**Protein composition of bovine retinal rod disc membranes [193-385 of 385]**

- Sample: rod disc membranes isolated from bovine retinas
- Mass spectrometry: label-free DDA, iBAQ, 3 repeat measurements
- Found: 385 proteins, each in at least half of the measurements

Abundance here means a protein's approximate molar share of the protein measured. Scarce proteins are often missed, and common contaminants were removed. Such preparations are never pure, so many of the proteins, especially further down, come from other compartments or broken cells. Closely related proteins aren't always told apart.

gene name	protein name	share (ppm)	known location
MGARP	Protein MGARP	330	mitochondrion
C1QBP	Complement component 1 Q subcomponent-binding protein, mitochondrial	320	mitochondrion and nucleus
SLC1A3	Excitatory amino acid transporter 1	320	cell membrane
STX1B	Syntaxin-1B	310	membrane
ATP6V1B2	V-type proton ATPase subunit B, brain isoform	290	apical cell membrane and melanosome
GNG7	Guanine nucleotide-binding protein G(I)/G(S)/G(O) subunit gamma-7	280	cell membrane
ATP1A2	Sodium/potassium-transporting ATPase subunit alpha-2	280	membrane and cell membrane
MTCH2	Mitochondrial carrier homolog 2	280	mitochondrion
GPM6A	Neuronal membrane glycoprotein M6-a	270	cell membrane and cell projection
SUCLA2	Succinate--CoA ligase [ADP-forming] subunit beta, mitochondrial	270	mitochondrion
FIS1	Mitochondrial fission 1 protein	260	mitochondrion and peroxisome
NNT	NAD(P) transhydrogenase, mitochondrial	260	mitochondrion
RPLP2	Large ribosomal subunit protein P2	250	
NDUFV3	NADH dehydrogenase [ubiquinone] flavoprotein 3, mitochondrial	250	mitochondrion
SUCLG1	Succinate--CoA ligase [ADP/GDP-forming] subunit alpha, mitochondrial	250	mitochondrion
HADHB	Trifunctional enzyme subunit beta, mitochondrial	250	mitochondrion and endoplasmic reticulum
TUBB4A	Tubulin beta-4A chain	250	cytoplasm and cytoskeleton
PDIA3	Protein disulfide-isomerase A3	250	endoplasmic reticulum and melanosome
GNGT2	Guanine nucleotide-binding protein G(I)/G(S)/G(O) subunit gamma-T2	240	cell membrane
HSP90B1	Endoplasmin	230	endoplasmic reticulum and sarcoplasmic reticulum lumen
NDUFB6	NADH dehydrogenase [ubiquinone] 1 beta subcomplex subunit 6	220	mitochondrion
MT-ND4	NADH-ubiquinone oxidoreductase chain 4	220	mitochondrion
H2AZ2/H2AZ1/H2AJ/…	Histone H2A.V	220	nucleus and chromosome
NT5E	5'-nucleotidase	210	cell membrane
NDUFB7	NADH dehydrogenase [ubiquinone] 1 beta subcomplex subunit 7	210	mitochondrion
MT-ND5	NADH-ubiquinone oxidoreductase chain 5	200	mitochondrion
CALB2	Calretinin	200	synapse and cell projection
APOO	MICOS complex subunit MIC26	200	mitochondrion and secreted
ATP6V0D1	V-type proton ATPase subunit d 1	190	membrane and lysosome
RDH8	Retinol dehydrogenase 8	190	membrane
CALR	Calreticulin	190	endoplasmic reticulum and cytoplasm
GUCY2F	Retinal guanylyl cyclase 2	190	membrane and photoreceptor outer segment membrane
NME2	Nucleoside diphosphate kinase B	190	cytoplasm and cell projection
FUNDC2	FUN14 domain-containing protein 2	190	mitochondrion and nucleus
TOMM20	Mitochondrial import receptor subunit TOM20 homolog	180	mitochondrion
ATP6V1A	V-type proton ATPase catalytic subunit A	180	cytoplasm and cytosol
TOMM22	Mitochondrial import receptor subunit TOM22 homolog	160	mitochondrion
PRKCA	Protein kinase C alpha type	160	cytoplasm and cell membrane
DYNLL2/DYNLL1	Dynein light chain 2, cytoplasmic	160	cytoplasm and cytoskeleton
CYB5R3	NADH-cytochrome b5 reductase 3	160	endoplasmic reticulum and mitochondrion
GPI	Glucose-6-phosphate isomerase	160	cytoplasm and secreted
PRDX6	Peroxiredoxin-6	160	cytoplasm and lysosome
MDH1	Malate dehydrogenase, cytoplasmic	160	cytoplasm and cytosol
ARF1/ARF3/ARF2	ADP-ribosylation factor 1	160	Golgi and synapse
CHCHD6	MICOS complex subunit MIC25	160	mitochondrion
MT-ND1	NADH-ubiquinone oxidoreductase chain 1	150	mitochondrion
ANXA4	Annexin A4	150	zymogen granule membrane
ARL8B	ADP-ribosylation factor-like protein 8B	150	late endosome membrane and lysosome
DNAJC5	DnaJ homolog subfamily C member 5	150	cytoplasm and cytosol
TPI1	Triosephosphate isomerase	150	cytoplasm
PRDX2	Peroxiredoxin-2	140	cytoplasm
FAM162A	Protein FAM162A	140	mitochondrion
DBI	Acyl-CoA-binding protein	140	endoplasmic reticulum and Golgi
PPP3CA	Protein phosphatase 3 catalytic subunit alpha	140	cytoplasm and cell membrane
RPL7A	Large ribosomal subunit protein eL8	140	cytoplasm
IDH3B	Isocitrate dehydrogenase [NAD] subunit beta, mitochondrial	140	mitochondrion
TMEM11	Transmembrane protein 11, mitochondrial	140	mitochondrion
HIBADH	3-hydroxyisobutyrate dehydrogenase, mitochondrial	140	mitochondrion
TFAM	Transcription factor A, mitochondrial	140	mitochondrion
TMEM65	Transmembrane protein 65	140	cell membrane and mitochondrion
GNAI1	Guanine nucleotide-binding protein G(i) subunit alpha-1	140	nucleus and cytoplasm
TIMM9	Mitochondrial import inner membrane translocase subunit Tim9	130	mitochondrion
IRGC	Interferon-inducible GTPase 5	130	cell projection and cilium
SERPINA3-1/SERPINA3-5/SERPINA3-2/…	Serpin A3-1	130	cytoplasmic vesicle and secretory vesicle
GNG3	Guanine nucleotide-binding protein G(I)/G(S)/G(O) subunit gamma-3	130	cell membrane
Ociad1	OCIA domain-containing protein 1	120	endosome
MYL6	Myosin light polypeptide 6	120	
HPCAL1	Hippocalcin-like protein 1	120	membrane
GFAP	Glial fibrillary acidic protein	120	cytoplasm
GNAT2	Guanine nucleotide-binding protein G(t) subunit alpha-2	120	cell projection and cilium
ATP6V1E1	V-type proton ATPase subunit E 1	120	apical cell membrane and cytoplasmic vesicle
MRPL12	Large ribosomal subunit protein bL12m	120	mitochondrion
MARCKS	Myristoylated alanine-rich C-kinase substrate	120	cell membrane and cytoplasm
CRABP1	Cellular retinoic acid-binding protein 1	120	cytoplasm
RTN3	Reticulon-3	120	endoplasmic reticulum and Golgi
ATP5IF1	ATPase inhibitor, mitochondrial	120	mitochondrion
RAP1B	Ras-related protein Rap-1b	110	cell membrane and cytoplasm
UBA52/RPS27A/UBB/…	Ubiquitin-ribosomal protein eL40 fusion protein	110	cytoplasm and nucleus
ANP32A	Acidic leucine-rich nuclear phosphoprotein 32 family member A	110	nucleus and cytoplasm
AFG3L2	Mitochondrial inner membrane m-AAA protease component AFG3L2	110	mitochondrion
NAPA	Alpha-soluble NSF attachment protein	110	cell membrane
RPL27A	Large ribosomal subunit protein uL15	110	cytoplasm
P62803	Histone H4	110	nucleus and chromosome
RPS8	Small ribosomal subunit protein eS8	110	cytoplasm and membrane
SLC16A1	Monocarboxylate transporter 1	110	cell membrane and basolateral cell membrane
ABAT	4-aminobutyrate aminotransferase, mitochondrial	110	mitochondrion
YWHAB	14-3-3 protein beta/alpha	110	cytoplasm and melanosome
RPL13A	Large ribosomal subunit protein uL13	100	cytoplasm
KGD4	Alpha-ketoglutarate dehydrogenase component 4	100	mitochondrion
H2BC15/H2BC12	Histone H2B type 1-N	100	nucleus and chromosome
RHOT2	Mitochondrial Rho GTPase 2	100	mitochondrion
NDRG2	Protein NDRG2	100	cytoplasm and perinuclear region
LGALS1	Galectin-1	100	secreted and extracellular space
ALDH7A1	Alpha-aminoadipic semialdehyde dehydrogenase	99	cytoplasm and cytosol
GDAP1	Ganglioside-induced differentiation-associated protein 1	99	mitochondrion and cytoplasm
IDH2	Isocitrate dehydrogenase [NADP], mitochondrial	95	mitochondrion
HINT3	Adenosine 5'-monophosphoramidase HINT3	95	cytoplasm and nucleus
RPE65	Retinoid isomerohydrolase	94	cytoplasm and cell membrane
CAMK2D	Calcium/calmodulin-dependent protein kinase type II subunit delta	94	cell membrane and sarcolemma
PGRMC1	Membrane-associated progesterone receptor component 1	92	microsome membrane and smooth endoplasmic reticulum membrane
NTM	Neurotrimin	91	cell membrane
ALB	Albumin	90	secreted
GSTP1	Glutathione S-transferase P	89	cytoplasm and mitochondrion
CFL1	Cofilin-1	86	nucleus and cytoplasm
HAGH	Hydroxyacylglutathione hydrolase, mitochondrial	84	mitochondrion and cytoplasm
PDC	Phosducin	82	cytoplasm and cytosol
TIMM21	Mitochondrial import inner membrane translocase subunit Tim21	80	mitochondrion
SAMM50	Sorting and assembly machinery component 50 homolog	78	mitochondrion and cytoplasm
SLC25A35	Solute carrier family 25 member 35	77	mitochondrion
ACADM	Medium-chain specific acyl-CoA dehydrogenase, mitochondrial	72	mitochondrion
P4HB	Protein disulfide-isomerase	72	endoplasmic reticulum and melanosome
S100A16	Protein S100-A16	72	nucleus and nucleolus
VAPB	Vesicle-associated membrane protein-associated protein B	72	endoplasmic reticulum
SOD2	Superoxide dismutase [Mn], mitochondrial	72	mitochondrion
PRDX5	Peroxiredoxin-5, mitochondrial	70	mitochondrion and cytoplasm
RHOT1	Mitochondrial Rho GTPase 1	70	mitochondrion
PDHX	Pyruvate dehydrogenase protein X component	69	mitochondrion
SLC6A6/SLC6A13/SLC6A2/…	Sodium- and chloride-dependent taurine transporter	69	cell membrane
YWHAQ	14-3-3 protein theta	69	cytoplasm
ALDOB	Fructose-bisphosphate aldolase B	68	cytoplasm and cytosol
YWHAG	14-3-3 protein gamma	66	cytoplasm and cytosol
NME1-2/NME1-1	Nucleoside diphosphate kinase A 2	65	cytoplasm and cell membrane
ACADSB	Short/branched chain specific acyl-CoA dehydrogenase, mitochondrial	65	mitochondrion
INA	Alpha-internexin	63	
SKP1	S-phase kinase-associated protein 1	61	
NDRG1	Protein NDRG1	60	cytoplasm and cytosol
GCSH	Glycine cleavage system H protein, mitochondrial	58	mitochondrion
ANXA6	Annexin A6	57	cytoplasm and melanosome
S100A14	Protein S100-A14	57	cytoplasm
IVD	Isovaleryl-CoA dehydrogenase, mitochondrial	57	mitochondrion
MAOA	Amine oxidase [flavin-containing] A	56	mitochondrion
ATP8A2	Phospholipid-transporting ATPase IB	56	membrane and Golgi
GET3	ATPase GET3	55	cytoplasm and endoplasmic reticulum
NAPB	Beta-soluble NSF attachment protein	55	membrane
CLTC	Clathrin heavy chain 1	54	cytoplasmic vesicle membrane and membrane
VAPA	Vesicle-associated membrane protein-associated protein A	54	endoplasmic reticulum and cell junction
PC	Pyruvate carboxylase, mitochondrial	53	mitochondrion
ARL3	ADP-ribosylation factor-like protein 3	53	Golgi and cytoplasm
TOMM5	Mitochondrial import receptor subunit TOM5 homolog	52	mitochondrion
ATAD1	Outer mitochondrial transmembrane helix translocase	52	mitochondrion and peroxisome
ATP6V0A1	V-type proton ATPase 116 kDa subunit a 1	51	cytoplasmic vesicle and clathrin-coated vesicle membrane
AHCY	Adenosylhomocysteinase	50	cytoplasm and melanosome
ANXA5	Annexin A5	48	
PHGDH	D-3-phosphoglycerate dehydrogenase	47	
OAT	Ornithine aminotransferase, mitochondrial	44	mitochondrion
RPL10A	Large ribosomal subunit protein uL1	43	cytoplasm
YWHAH	14-3-3 protein eta	41	cytoplasm
UCHL1	Ubiquitin carboxyl-terminal hydrolase isozyme L1	39	cytoplasm and endoplasmic reticulum
ACAD8	Isobutyryl-CoA dehydrogenase, mitochondrial	39	mitochondrion
PTGES2	Prostaglandin E synthase 2	38	microsome membrane and cytoplasm
GNAS	Guanine nucleotide-binding protein G(s) subunit alpha isoforms short	37	cell membrane
RPS18	Small ribosomal subunit protein uS13	36	cytoplasm
RPL6	Large ribosomal subunit protein eL6	34	cytoplasm and cytosol
SLIRP	SRA stem-loop-interacting RNA-binding protein, mitochondrial	34	mitochondrion and nucleus
ALDH9A1	4-trimethylaminobutyraldehyde dehydrogenase	34	cytoplasm and cytosol
CRYAB	Alpha-crystallin B chain	34	cytoplasm and nucleus
HSDL1	Inactive hydroxysteroid dehydrogenase-like protein 1	34	mitochondrion
AK2	Adenylate kinase 2, mitochondrial	33	mitochondrion
PDE6C	Cone cGMP-specific 3',5'-cyclic phosphodiesterase subunit alpha'	31	cell membrane
CD44	CD44 antigen	30	cell membrane and cell projection
RPS3A	Small ribosomal subunit protein eS1	30	cytoplasm and nucleus
PPP3R1	Calcineurin subunit B type 1	29	cytoplasm and cytosol
UBE2N	Ubiquitin-conjugating enzyme E2 N	29	
RPL15	Large ribosomal subunit protein eL15	28	cytoplasm
COX15	Heme A synthase COX15	27	mitochondrion
HSPA1A/HSPA1B	Heat shock 70 kDa protein 1A	27	cytoplasm and nucleus
STOML2	Stomatin-like protein 2, mitochondrial	26	cell membrane and mitochondrion
PRKCSH	Glucosidase 2 subunit beta	24	endoplasmic reticulum
USP21	Ubiquitin carboxyl-terminal hydrolase 21	24	cytoplasm and nucleus
MAP4	Microtubule-associated protein 4	24	cytoplasm and cytoskeleton
TECR	Very-long-chain enoyl-CoA reductase	23	endoplasmic reticulum
GDI1	Rab GDP dissociation inhibitor alpha	22	cytoplasm and Golgi
GOT1	Aspartate aminotransferase, cytoplasmic	22	cytoplasm
DNAJC11	DnaJ homolog subfamily C member 11	21	mitochondrion
RPS3	Small ribosomal subunit protein uS3	20	cytoplasm and nucleus
RACK1	Small ribosomal subunit protein RACK1	20	cell membrane and cytoplasm
AK4	Adenylate kinase 4, mitochondrial	20	mitochondrion
MYO6	Unconventional myosin-VI	19	Golgi and nucleus
SV2A	Synaptic vesicle glycoprotein 2A	19	presynapse and cytoplasmic vesicle
CALU	Calumenin	19	endoplasmic reticulum and Golgi
LETM1	Mitochondrial proton/calcium exchanger protein	18	mitochondrion
MAPT	Microtubule-associated protein tau	16	cytoplasm and cytosol
CPT2	Carnitine O-palmitoyltransferase 2, mitochondrial	15	mitochondrion
DNM2	Dynamin-2	15	cytoplasm and cytoskeleton
TPP1	Tripeptidyl-peptidase 1	13	lysosome and melanosome
GBA1	Lysosomal acid glucosylceramidase	12	lysosome
ATP2B4	Plasma membrane calcium-transporting ATPase 4	12	cell membrane and cell projection
GPD2	Glycerol-3-phosphate dehydrogenase, mitochondrial	12	mitochondrion
PDIA4	Protein disulfide-isomerase A4	10	endoplasmic reticulum and melanosome
ACOT9	Acyl-coenzyme A thioesterase 9, mitochondrial	9.7	mitochondrion
RP1	Oxygen-regulated protein 1	9.6	cytoplasm and cytoskeleton
AP2A2	AP-2 complex subunit alpha-2	7.9	cell membrane and membrane
CTNNB1	Catenin beta-1	7.2	cytoplasm and nucleus